Danio rerio zgc:85975 (Cytoskeleton-associated protein 4)

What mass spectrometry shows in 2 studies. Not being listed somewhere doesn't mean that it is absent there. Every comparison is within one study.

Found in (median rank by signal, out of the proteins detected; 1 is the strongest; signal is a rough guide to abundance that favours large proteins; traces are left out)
* larval trunk — rank 520 of 5700 (1 study)
* atrium — rank 1100 of 5300 (1 study)
* ventricle — rank 1500 of 5000 (1 study)